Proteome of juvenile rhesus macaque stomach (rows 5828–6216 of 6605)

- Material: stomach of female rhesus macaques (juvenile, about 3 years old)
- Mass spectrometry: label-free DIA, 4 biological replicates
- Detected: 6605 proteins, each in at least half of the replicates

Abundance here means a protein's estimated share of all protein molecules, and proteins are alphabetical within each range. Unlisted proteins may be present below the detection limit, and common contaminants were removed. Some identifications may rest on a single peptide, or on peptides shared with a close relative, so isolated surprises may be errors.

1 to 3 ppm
Gene or accession,Protein name
A0A1D5Q0Z0,
A0A1D5Q230,
A0A1D5Q360,
A0A1D5Q5Y3,
A0A1D5Q685,
A0A1D5Q6B9,
A0A1D5Q7F5,
A0A1D5Q803,
A0A1D5QB35,
A0A1D5QD08,
A0A1D5QD14,
A0A1D5QD62,
A0A1D5QDB5,
A0A1D5QDQ6,
A0A1D5QEU9,
A0A1D5QFL0,
A0A1D5QIF1,
A0A1D5QIV2,
A0A1D5QIW4,
A0A1D5QJE0,
A0A1D5QLY1,
A0A1D5QMP9,
A0A1D5QMS5,
A0A1D5QNK9,
A0A1D5QNM6,
A0A1D5QNY9,
A0A1D5QPX1,
A0A1D5QRB7,
A0A1D5QS13,
A0A1D5QVJ3,
A0A1D5QY58,
A0A1D5QY80,
A0A1D5QYY9,
A0A1D5QZ82,
A0A1D5R2Z8,
A0A1D5RBG8,
A0A1D5RC11,
A0A1D5RE53,
A0A1D5RGX4,
A0A1D5RH88,
A0A1D5RHF9,Interferon-induced transmembrane protein 1
A0A1D5RHG6,
A0A1D5RKR8,
A0A1D5RL41,
A4LAA8,2-5A-dependent ribonuclease
ABCG2,Broad substrate specificity ATP-binding cassette transporter ABCG2
ABHD13,Protein ABHD13
ABHD6,Monoacylglycerol lipase ABHD6
ACTR3B,Actin related protein 3B
ADCK1,AarF domain-containing protein kinase 1
ADGRL2,Adhesion G protein-coupled receptor L2
ADNP,Activity-dependent neuroprotector homeobox protein
AGAP3,"ArfGAP with GTPase domain, ankyrin repeat and PH domain 3"
AHCTF1,AT-hook containing transcription factor 1
AHR,Aryl hydrocarbon receptor
ALG10,"Dol-P-Glc:Glc(2)Man(9)GlcNAc(2)-PP-Dol alpha-1,2-glucosyltransferase"
ALKBH4,"AlkB homolog 4, lysine demethylase"
ANAPC2,Anaphase-promoting complex subunit 2
ANKRD27,Ankyrin repeat domain-containing protein 27
APOBEC3A,DNA dC->dU-editing enzyme APOBEC-3G
ARHGAP26,Rho GTPase-activating protein 26
ARHGAP30,Rho GTPase activating protein 30
ARHGAP32,Rho GTPase-activating protein 32
ARHGAP35,Rho GTPase-activating protein 35
ARID1A,AT-rich interaction domain 1A
ASPA,Aspartoacylase
ATG12,Ubiquitin-like protein ATG12
ATG2B,Autophagy related 2B
ATL1,Atlastin-1
ATM,Serine-protein kinase ATM
B2M,Beta-2-microglobulin
B3GALT6,Hexosyltransferase
B3GNT2,Hexosyltransferase
BCAS2,Pre-mRNA-splicing factor SPF27
BCL3,B-cell lymphoma 3 protein
BNIP2,BCL2 interacting protein 2
BOD1L1,Biorientation of chromosomes in cell division 1 like 1
BORCS6,Uncharacterized protein
BPI,Bactericidal permeability-increasing protein
BTBD2,BTB/POZ domain-containing protein 2
C19orf29,Splicing factor Cactin
C1H1orf35,Chromosome 1 C1orf35 homolog
C2H3orf52,Chromosome 2 C3orf52 homolog
C4H6orf132,Chromosome 4 C6orf132 homolog
CAMLG,Guided entry of tail-anchored proteins factor
CASP2,Caspase-2
CCDC126,Coiled-coil domain containing 126
CCDC149,Coiled-coil domain containing 149
CCDC88B,Coiled-coil domain-containing protein 88B
CCNT1,Cyclin T1
CCR10,C-C chemokine receptor type 10
CD180,CD180 antigen
CD200,OX-2 membrane glycoprotein
CD5,SRCR domain-containing protein
CD79A,B-cell antigen receptor complex-associated protein alpha chain
CDC123,Translation initiation factor eIF2 assembly protein
CDC26,Anaphase-promoting complex subunit CDC26
CDC42EP2,Cdc42 effector protein 2
CEP164,Centrosomal protein of 164 kDa
CEP170,Centrosomal protein of 170 kDa
CERS4,Ceramide synthase 4
CERS6,Ceramide synthase 6
CNTNAP1,Contactin associated protein 1
COBL,Cordon-bleu WH2 repeat protein
COPZ2,Coatomer subunit zeta
CRADD,Death domain-containing protein CRADD
CSNK1G3,non-specific serine/threonine protein kinase
CTNNA3,Catenin alpha-3
CTNNAL1,Alpha-catulin
CYP4V2,Cytochrome P450 4V2
DCAF11,DDB1- and CUL4-associated factor 11
DDR2,Discoidin domain-containing receptor 2
DDX60,RNA helicase
DGKZ,Diacylglycerol kinase
DHRS13,Dehydrogenase/reductase SDR family member 13
DHTKD1,2-oxoadipate dehydrogenase complex component E1
DHX16,Pre-mRNA-splicing factor ATP-dependent RNA helicase DHX16
DHX38,RNA helicase
DNPH1,2'-deoxynucleoside 5'-phosphate N-hydrolase 1
DOCK5,Dedicator of cytokinesis 5
DPEP2,Dipeptidase
DPP8,dipeptidyl-peptidase IV
EDC3,Enhancer of mRNA-decapping protein 3
EFNA1,Ephrin-A1
EGK_00315,MICOS complex subunit MIC10
EGK_01260,RFX-type winged-helix domain-containing protein
EGK_02484,E3 ubiquitin-protein ligase
EGK_02958,Developmentally-regulated GTP-binding protein 1
EGK_03126,Tubulin--tyrosine ligase-like protein 12 SET-like domain-containing protein
EGK_04225,Probable RNA-binding protein 19
EGK_04382,Ankyrin repeat and LEM domain-containing protein 2
EGK_05281,tRNA (32-2'-O)-methyltransferase regulator THADA
EGK_05773,Vitamin K-dependent protein C
EGK_06490,Lymphatic vessel endothelial hyaluronic acid receptor 1
EGK_06647,"Phosphatidylinositol 3,4,5-trisphosphate 5-phosphatase 2"
EGK_06949,Ig-like domain-containing protein
EGK_07133,lysophospholipase
EGK_07717,Ran-binding protein 6
EGK_10923,Napsin-A
EGK_11079,Isochorismatase-like domain-containing protein
EGK_11784,PDZ GRASP-type domain-containing protein
EGK_12249,NCBP2 antisense 2 (head to head)
EGK_15996,Cytochrome P450
EGK_16782,Lysyl oxidase homolog
EGK_17177,pancreatic elastase II
EGK_17297,Myotubularin-related protein 10
EGK_17670,Ubiquitin-like protein 7
EGK_18238,trans-L-3-hydroxyproline dehydratase
EGK_18540,Fatty acid desaturase domain-containing protein
EGK_19449,"Enoyl-CoA hydratase domain-containing protein 3, mitochondrial"
EGK_19689,Placenta-specific protein 9
EGK_19801,RUN and FYVE domain-containing protein 2
EGK_20188,Dihydropyrimidinase-related protein 4
EGK_21513,unspecific monooxygenase
EIF4E3,Eukaryotic translation initiation factor 4E type 3
ENPP2,Autotaxin
ENTPD4,nucleoside-triphosphate phosphatase
EP400,E1A-binding protein p400
EPN3,Epsin 3
F13B,Coagulation factor XIII B chain
F6QIT0,
F6QXH9,
F6T6V4,
F6VDM0,
F6VE23,
F6VEP0,
F6W422,
F6WJ86,
F6WRV0,
F6XPQ9,
F6Y0T1,
F6YYY3,
F6ZQK8,
F7A560,
F7BU12,
F7DZ75,
F7E6W4,
F7EXV9,
F7F0T6,
F7F6P6,
F7F708,
F7F9F8,
F7FP28,
F7FRI0,
F7G9T2,
F7GG15,
F7GI31,
F7GRE8,
F7GV90,
F7GWJ4,
F7GYD1,
F7HRM7,
FBXO21,F-box protein 21
FERRY3,FERRY endosomal RAB5 effector complex subunit 3
FHIP1B,FHF complex subunit HOOK-interacting protein 1B
FHOD1,Formin homology 2 domain containing 1
G7N5V3,
GATA4,Transcription factor GATA-4
GEMIN4,Gem nuclear organelle associated protein 4
GET1,Guided entry of tail-anchored proteins factor 1
GLRX2,"Glutaredoxin-2, mitochondrial"
GP2,Glycoprotein 2
GPAM,"Glycerol-3-phosphate acyltransferase 1, mitochondrial"
GPATCH8,G-patch domain containing 8
GPC6,Glypican 6
GPCPD1,Glycerophosphocholine phosphodiesterase GPCPD1
GRAMD4,GRAM domain containing 4
GRM1,Metabotropic glutamate receptor 1
GTF2A2,Transcription initiation factor IIA subunit 2
GTF3C5,General transcription factor 3C polypeptide 5
GTPBP3,"5-taurinomethyluridine-[tRNA] synthase subunit GTPB3, mitochondrial"
HDAC10,Histone deacetylase 10
HECTD4,HECT domain E3 ubiquitin protein ligase 4
HEXD,Hexosaminidase D
HMCN2,Hemicentin-2
HMG20A,High mobility group protein 20A
HPS6,Hermansky-Pudlak syndrome 6 protein homolog
HSD11B2,11-beta-hydroxysteroid dehydrogenase type 2
IGHMBP2,DNA-binding protein SMUBP-2
IGSF3,Immunoglobulin superfamily member 3
IMP4,IMP U3 small nucleolar ribonucleoprotein 4
INPP5F,Inositol polyphosphate-5-phosphatase F
INTS9,Integrator complex subunit 9
IRAG2,"Inositol 1,4,5-triphosphate receptor associated 2"
IREB2,Iron-responsive element-binding protein 2
ITPKB,Kinase
IVNS1ABP,Influenza virus NS1A binding protein
JAM2,Junctional adhesion molecule B
KIAA0513,KIAA0513
KIF13A,Kinesin family member 13A
LARP1B,La ribonucleoprotein 1B
LCP2,Lymphocyte cytosolic protein 2
LDLR,Low-density lipoprotein receptor
LHFPL2,LHFPL tetraspan subfamily member 2 protein
LOC100427524,Ficolin 2
LOC114680396,Beta/alpha-defensin C-terminal domain-containing protein
LONP2,"Lon protease homolog 2, peroxisomal"
LPGAT1,Lysophosphatidylglycerol acyltransferase 1
LPIN2,phosphatidate phosphatase
MAP1LC3A,Microtubule associated protein 1 light chain 3 alpha
MAP3K7,Mitogen-activated protein kinase kinase kinase 7
MAPKAPK3,non-specific serine/threonine protein kinase
MCF2L,Guanine nucleotide exchange factor DBS
MCUR1,Mitochondrial calcium uniporter regulator 1
MEA1,Male-enhanced antigen 1
MECOM,MDS1 and EVI1 complex locus
MED11,Mediator of RNA polymerase II transcription subunit 11
MED12,Mediator complex subunit 12
MED30,Mediator of RNA polymerase II transcription subunit 30
MEIS1,Homeobox protein Meis1
METTL10,Methyltransferase-like protein 10
METTL13,eEF1A lysine and N-terminal methyltransferase
MMRN2,Multimerin-2
MOCS3,Adenylyltransferase and sulfurtransferase MOCS3
MOSPD2,Motile sperm domain-containing protein 2
MTHFR,Methylenetetrahydrofolate reductase
MUC4,"Mucin 4, cell surface associated"
MX2,Interferon-induced GTP-binding protein Mx2
MYCBP2,E3 ubiquitin-protein ligase MYCBP2
NABP1,SOSS complex subunit B2
NCAM2,Neural cell adhesion molecule 2
NCS1,Neuronal calcium sensor 1
NDRG4,Protein NDRG4
NDUFAF6,"NADH dehydrogenase (ubiquinone) complex I, assembly factor 6"
NES,Nestin
NOA1,Nitric oxide associated 1
NOC3L,Nucleolar complex protein 3 homolog
NOC4L,Nucleolar complex associated 4 homolog
NOSTRIN,Nitric oxide synthase trafficking
NUP58,Nucleoporin 58
OCRL,Inositol polyphosphate 5-phosphatase OCRL
OMA1,"Metalloendopeptidase OMA1, mitochondrial"
ORMDL3,ORMDL sphingolipid biosynthesis regulator 3
OSBPL10,Oxysterol-binding protein
OSBPL5,Oxysterol-binding protein
P2RX4,P2X purinoceptor
PAFAH2,Platelet-activating factor acetylhydrolase
PALS2,MAGUK p55 subfamily member 6
PANK2,pantothenate kinase
PARG,poly(ADP-ribose) glycohydrolase
PARVB,Parvin beta
PDE3A,Phosphodiesterase
PDE4D,Phosphodiesterase
PDGFRB,Platelet-derived growth factor receptor beta
PHLDB2,Pleckstrin homology like domain family B member 2
PIAS1,Protein inhibitor of activated STAT 1
PIK3C2B,Phosphatidylinositol-4-phosphate 3-kinase catalytic subunit type 2 beta
PIP4K2B,1-phosphatidylinositol-5-phosphate 4-kinase
PIP5K1C,Phosphatidylinositol-4-phosphate 5-kinase type 1 gamma
PLD1,Phospholipase
PLIN4,Perilipin 4
PLXNA1,Plexin-A1
PLXNB1,Plexin-B1
PNMA1,PNMA family member 1
PPP1R13L,Protein phosphatase 1 regulatory subunit 13 like
PRKAB2,5'-AMP-activated protein kinase subunit beta-2
PRMT7,Protein arginine N-methyltransferase
PSD4,PH and SEC7 domain-containing protein 4
PSMG4,Proteasome assembly chaperone 4
PTS,6-pyruvoyl tetrahydrobiopterin synthase
RANGRF,Ran guanine nucleotide release factor
RASSF1,Ras association domain-containing protein 1
RBM28,RNA-binding protein 28
RDH10,Retinol dehydrogenase 10
REEP6,Receptor expression-enhancing protein
RFLNA,Refilin A
RFX1,Regulatory factor X1
RICTOR,RPTOR independent companion of MTOR complex 2
RIMOC1,RAB7A interacting MON1-CCZ1 complex subunit 1
RIPOR1,Rho family-interacting cell polarization regulator 1
RPF2,Ribosome production factor 2 homolog
SAMD9L,Sterile alpha motif domain-containing protein 9-like
SCAF11,SR-related CTD associated factor 11
SCD5,Stearoyl-CoA desaturase 5
SCOC,Short coiled-coil protein
SDSL,L-serine deaminase
SEL1L3,Protein sel-1 homolog 3
SEMA4B,Semaphorin-4B
SENP7,SUMO specific peptidase 7
SERAC1,Protein SERAC1
SETD1A,[histone H3]-lysine(4) N-methyltransferase
SF1,Splicing factor 1
SH3GL2,"SH3 domain containing GRB2 like 2, endophilin A1"
SIAE,Sialate O-acetylesterase
SIRT3,Sirtuin 3
SLC12A5,Solute carrier family 12 member 5
SLC25A17,Peroxisomal membrane protein PMP34
SLC29A3,Solute carrier family 29 member 3
SLC2A3,"Solute carrier family 2, facilitated glucose transporter member 3"
SMPD2,Sphingomyelin phosphodiesterase 2
SNX13,Sorting nexin 13
SNX21,Sorting nexin family member 21
SP110,SP110 nuclear body protein
SPEG,Striated muscle preferentially expressed protein kinase isoform 1
SPHK2,sphingosine kinase
SPTB,Spectrin beta chain
SRCAP,Snf2 related CREBBP activator protein
SRGAP2,SLIT-ROBO Rho GTPase-activating protein 2
ST3GAL1,"CMP-N-acetylneuraminate-beta-galactosamide-alpha-2,3-sialyltransferase 1"
ST6GAL1,"Beta-galactoside alpha-2,6-sialyltransferase 1"
STAMBPL1,Tumor necrosis factor receptor superfamily member 6
STAU2,Double-stranded RNA-binding protein Staufen homolog 2
STK25,non-specific serine/threonine protein kinase
SUGP2,SURP and G-patch domain containing 2
SYNC,"Syncoilin, intermediate filament protein"
SYP,Synaptophysin
TACO1,Translational activator of cytochrome c oxidase 1
TBC1D25,TBC1 domain family member 25
TCAF1,TRPM8 channel associated factor 1
TCF25,Transcription factor 25
TCN2,Transcobalamin-2
TDP2,Tyrosyl-DNA phosphodiesterase 2
TIMP3,Metalloproteinase inhibitor 3
TOP3B,DNA topoisomerase
TP53BP2,Tumor protein p53 binding protein 2
TPBG,Trophoblast glycoprotein
TRAF3IP3,TRAF3 interacting protein 3
TRAPPC9,Trafficking protein particle complex subunit 9
TRIM22,Tripartite motif-containing protein 5
TRIM56,E3 ubiquitin-protein ligase TRIM56
TRPM4,Transient receptor potential cation channel subfamily M member 4
TRPV2,Transient receptor potential cation channel subfamily V member 2
TSC22D4,TSC22 domain family member 4
TSPAN14,Tetraspanin
TSPAN9,Tetraspanin-9
TTC39C,Tetratricopeptide repeat domain 39C
TTC4,Tetratricopeptide repeat domain 4
TTC7A,Tetratricopeptide repeat domain 7A
TUBA8,Tubulin alpha chain
TUBGCP2,Gamma-tubulin complex component
TULP3,Tubby-like protein
UBR3,E3 ubiquitin-protein ligase
UNC13B,Unc-13 homolog B
URB1,URB1 ribosome biosis homolog
UTP14A,UTP14A small subunit processome component
UTP15,U3 small nucleolar RNA-associated protein 15 homolog
UTP25,U3 small nucleolar RNA-associated protein 25 homolog
VASN,Vasorin
VAV1,Proto-oncogene vav
WDR12,Ribosome biogenesis protein WDR12
WDR41,WD repeat-containing protein 41
WIZ,WIZ zinc finger
YJU2,Splicing factor YJU2
ZC3H7A,Zinc finger CCCH-type containing 7A
ZER1,Protein zer-1 homolog
ZFAND1,Zinc finger AN1-type containing 1
ZFX,Zinc finger protein X-linked
ZNF22,Zinc finger protein 22
ZNF787,Zinc finger protein 787